**DCTN2 – Dynactin subunit 2, Canis lupus [E2QZ05]**

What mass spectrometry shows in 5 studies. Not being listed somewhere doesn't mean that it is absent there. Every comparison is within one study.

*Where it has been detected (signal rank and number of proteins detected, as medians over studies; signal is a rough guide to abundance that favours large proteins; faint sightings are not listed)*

endothelial colony-forming cells; rank 610 of 7200 (1 study)
MDCK cells (Canis lupus familiaris with Influenza A virus); rank 370 of 1300 (1 study)
SI-6 cells (Canis lupus familiaris with Influenza A virus); rank 380 of 1300 (1 study)
mammary tumor; rank 560 of 2000 (1 study)

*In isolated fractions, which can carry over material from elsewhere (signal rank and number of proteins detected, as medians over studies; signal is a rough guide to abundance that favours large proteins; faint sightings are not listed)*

distal colon, mucus; rank 710 of 3600 (1 study)
proximal colon, mucus; rank 680 of 3200 (1 study)
duodenum, mucus; rank 710 of 3300 (1 study)
jejunum, mucus; rank 730 of 3500 (1 study)
ileum, mucus; rank 880 of 3100 (1 study)

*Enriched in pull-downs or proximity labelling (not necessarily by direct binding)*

streptavidin pull-downs of APEX2 proximity-labelled proteins from MDCK-II cells | Pals1-APEX2-EGFP with H2O2 (0 min) vs no-peroxide control | quantified only in Pals1 0 min (n=3)